## Serine/threonine-protein kinase RIO1 (Riok1) in Mus musculus

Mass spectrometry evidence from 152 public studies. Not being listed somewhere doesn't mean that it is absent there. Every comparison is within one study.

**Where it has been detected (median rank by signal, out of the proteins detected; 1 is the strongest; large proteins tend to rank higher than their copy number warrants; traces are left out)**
* cancer-associated fibroblasts: #1200 of 5500 (1 study)
* MH22a cells: #1700 of 6300 (1 study)
* Ba/F3 cells: #1600 of 5700 (1 study)
* lymph node T cells: #2000 of 7000 (1 study)
* E0771 cells: #1900 of 6000 (1 study)
* CGR8 cells: #1900 of 6000 (1 study)
* Th17 cells: #1900 of 6000 (1 study)
* N9 microglia: #2100 of 6300 (1 study)
* B16 cells: #2000 of 5600 (1 study)
* pluripotent stem cells: #2300 of 7000 (1 study)
* ML-1 cells: #2500 of 7000 (1 study)
* Th2 cells: #2600 of 7200 (2 studies, 2200 to 2900)
* tenocytes: #2400 of 6200 (1 study)
* B16-F10 cells: #2700 of 7400 (1 study)
* bone marrow inflammatory monocytes: #2600 of 6700 (1 study)
* activated CD4+ T cells: #2200 of 4800 (1 study)
* head: #2400 of 5800 (1 study)
* CD8+ T cells: #2600 of 6700 (12 studies, middle half 2200 to 3100)
* blood progenitor cells: #2900 of 8300 (1 study)
* embryonic stem cells: #2400 of 5300 (20 studies, middle half 2100 to 2700)
* anterior presomitic mesoderm: #2800 of 7500 (1 study)
* posterior presomitic mesoderm: #2800 of 7400 (1 study)
* somites: #2900 of 7500 (1 study)
* natural killer cells: #2300 of 4600 (2 studies, 1600 to 3100)
* cytotoxic T cells: #2800 of 6600 (5 studies, 2100 to 3100)
* RAW264.7 cells: #2600 of 5500 (2 studies, 2100 to 3100)
* activated B cells: #3100 of 7800 (2 studies, 2500 to 3700)
* pre-B cells: #2000 of 3100 (1 study)
* NSC-34 cells: #2800 of 6300 (1 study)
* MutuDC cells: #2800 of 6400 (1 study)
* embryo: #2700 of 5700 (1 study)
* naive CD8+ T cells: #2500 of 4700 (2 studies, 2300 to 2600)
* IMG microglial cells: #3200 of 7700 (2 studies, 2900 to 3400)
* microglia: #2800 of 6100 (2 studies, 1300 to 4400)
* fetal liver HSPCs: #2100 of 3300 (1 study)
* spermatogonia: #3200 of 7300 (1 study)
* γδT17 cells: #2900 of 6100 (1 study)
* mast cells: #3000 of 6600 (1 study)
* B cells: #3100 of 6800 (2 studies, 2200 to 3900)
* peritoneal exudate cells: #2600 of 4700 (1 study)
* embryonic fibroblasts: #3100 of 6700 (15 studies, middle half 2900 to 3800)
* CD4+ T cells: #3300 of 7100 (6 studies, 1700 to 3900)
* immortalized bone marrow-derived macrophages: #2800 of 5100 (3 studies, 2700 to 3300)
* neural stem cells: #3100 of 6200 (2 studies, 1700 to 4600)
* activated splenocytes: #2800 of 5000 (1 study)
* T cells: #3300 of 6800 (2 studies, 3200 to 3400)
* lung adenocarcinoma cells: #3000 of 5500 (1 study)
* fibroblasts: #3600 of 7900 (1 study)
* immortalized macrophages: #2900 of 4900 (1 study)
* thymus: #3700 of 7900 (2 studies, 3000 to 4500)
* spleen B cells: #3200 of 5900 (2 studies, 2900 to 3600)
* C2C12 cells: #3300 of 6100 (2 studies, 2800 to 3800)
* T-cell blasts: #2800 of 4100 (1 study)
* LLC cells: #3200 of 5500 (1 study)
* peritoneal mast cells: #3000 of 4700 (1 study)
* naive CD4+ T cells: #3100 of 4500 (1 study)
* muscle stem cells: #3900 of 6900 (1 study)
* spleen: #4000 of 7400 (4 studies, 3900 to 4600)
* NIH-3T3 cells: #3900 of 6800 (3 studies, 2600 to 4000)
* gastruloids: #3300 of 5000 (1 study)
* BV-2 cells: #3700 of 6200 (3 studies, 2900 to 3800)
* cortical astrocytes: #3800 of 6500 (1 study)
* BMA3.1A7 cells: #3600 of 5500 (1 study)
* spermatocytes: #4100 of 7000 (1 study)
* bEnd.3 cells: #3700 of 5600 (1 study)
* round spermatids: #4100 of 7000 (1 study)
* lung: #4000 of 6600 (1 study)
* J774A.1 cells: #3800 of 5900 (1 study)
* Hepa 1-6 cells: #4400 of 7800 (1 study)
* hematopoietic progenitor cells: #4100 of 6600 (1 study)
* bone marrow-derived macrophages: #4600 of 8000 (2 studies, 3500 to 5600)
* hepatoma cells: #4800 of 8600 (1 study)
* LM3 cells: #4000 of 5800 (1 study)
* mini-oocytes: #4200 of 6000 (1 study)
* liver sinusoidal endothelial cells: #4500 of 6500 (1 study)
* spinal cord stem cell cultures: #4900 of 7700 (1 study)
* podocytes: #4900 of 7400 (1 study)
* ovary: #5100 of 7900 (1 study)
* spinal cord macrophages: #5400 of 8400 (1 study)
* liver: #5500 of 8400 (4 studies, 1200 to 6100)
* glomeruli: #6200 of 9700 (1 study)
* testis: #6200 of 9600 (2 studies, 5000 to 7400)
* kidney: #6700 of 11000 (1 study)
* brain: #7400 of 11000 (1 study)

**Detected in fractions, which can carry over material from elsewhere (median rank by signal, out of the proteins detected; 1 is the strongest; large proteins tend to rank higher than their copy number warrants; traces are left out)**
* T-cell blasts, exosomes: #660 of 3100 (1 study)
* embryonic stem cells, mitotic chromosomes: #740 of 3100 (1 study)
* embryonic stem cells, chromatin: #1900 of 7900 (1 study)

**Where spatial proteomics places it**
* mitochondrion (UniProt gives cytoplasm and cytosol): liver

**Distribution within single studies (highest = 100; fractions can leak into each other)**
* BV-2 cells 100, microglia 4, cultured microglia 4

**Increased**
* primary B cells from mouse lymph nodes, activated in culture | LPS + IL-4 stimulation vs naive | 4.6x (n=3)
* primary B cells from mouse lymph nodes | activated vs naive | 3.6x (n=3)
* CD19+ B cells sorted from lymph nodes of adult C57BL/6 mice | LPS and IL-4 (24 h) vs naive | 2.8x (n=3)
* B cells purified from lymph nodes of adult C57BL/6 mice | anti-CD40 (40 h) vs naive | 1.9x (n=3)
* B cells purified from lymph nodes of adult C57BL/6 mice | anti-CD40 + IL-4 (40 h) vs naive | 1.9x (n=3)
* B cells purified from lymph nodes of adult C57BL/6 mice | anti-IgM (40 h) vs naive | 2.1x (n=3)
* B cells purified from lymph nodes of adult C57BL/6 mice | anti-IgM + anti-CD40 (40 h) vs naive | 1.9x (n=3)
* B cells purified from lymph nodes of adult C57BL/6 mice | anti-IgM + anti-CD40 + IL-4 (40 h) vs naive | 1.7x (n=3)
* primary CD4+ T cells from mice transduced with an empty vector | CD3/CD28 activation for 48 h vs non-stimulated, empty vector | 1.6x (n=4)
* CD8+ T cells from wild-type mice | CD3/CD28 stimulation for 48 h vs not stimulated, Foxk1 knockout | 2.1x (n=4)
* decellularized extracellular matrix of colon from mice | DSS colitis day 10 vs healthy | 4.6x (n=5)
* decellularized extracellular matrix of colon from mice | DSS colitis day 38 vs healthy | 3.4x (n=5)
* decellularized extracellular matrix of colon from mice | DSS colitis day 80 vs healthy | 3x (n=5)
* EpCAM+ colonic epithelial cells sorted from distal colon of C57BL/6 mice | wild-type C. rodentium-attached cells (6 dpi) vs uninfected | 1.5x (n=3)
* EpCAM+ colonic epithelial cells sorted from distal colon of C57BL/6 mice | CRM12 C. rodentium-attached cells (6 dpi) vs uninfected | 1.4x (n=3)
* in vitro activated cytotoxic T lymphocytes from mouse, maintained in IL-2 | Usp30 knockout vs wild type, IL-2 maintained | 1.6x (n=4)
* mouse E14Tg2a embryonic stem cells | serum/LIF steady state vs 2iL ground state | 1.7x (n=3)
* mouse E14Tg2a embryonic stem cells | 2iL to serum/LIF for 1 day vs 2iL | 1.7x (n=3)
* mouse E14Tg2a embryonic stem cells | 2iL to serum/LIF for 7 days vs 2iL | 1.5x (n=3)
* intestinal epithelial cells isolated from the colon of mice | wild-type Citrobacter rodentium infection vs uninfected | 1.6x (n=2)
* liver of male C57BL/6 mice | CCl4 vs olive oil control | 1.4x (n=3)

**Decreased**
* kidney of C57BL/6J mice | 4 weeks vs 1 week of age | 2.7x (n=10)
* liver of male C57BL/6 mice | NPLC0393 vs no NPLC0393, both with CCl4 | 1.4x (n=3)
* mouse MBEC4 brain microvascular endothelial cells | GCN2iB vs DMSO, in normal arginine medium | 1.6x (n=3)
* mouse MH22a hepatoma cells | tirapazamine-resistant subline (kept in 5 µM tirapazamine) vs parental line | 1.3x (n=3)

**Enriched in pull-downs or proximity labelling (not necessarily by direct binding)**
* streptavidin pull-downs of BirA*-fusion proximity labeling in mouse embryonic fibroblasts (MEFs) | BirA*-Roquin-1 pull-down vs BirA* alone | 22x (n=4)

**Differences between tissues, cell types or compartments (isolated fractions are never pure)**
* mouse neural stem cells | nucleus vs cytosol | 2x lower (n=4)
* Mus musculus T-cell blasts | TIS vs parental cell lysate | 9.3x higher (n=3)
* Mus musculus T-cell blasts | exosomes vs parental cell lysate | 31x higher (n=3)
* Mus musculus T-cell blasts | exosomes vs parental cell lysate | 10x higher (n=3)

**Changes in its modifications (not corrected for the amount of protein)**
* S4 phosphorylation (Q922Q2): ULK1/ULK2 double knockout mouse embryonic fibroblasts | human ULK1 re-expression vs vector control, both starved in HBSS | 5.6x higher (n=5)
* S43 phosphorylation (Q922Q2): mouse Ba/F3 pro-B cells expressing JAK2 | ruxolitinib and EPO vs EPO alone, wild-type JAK2 | 3.7x lower (n=4)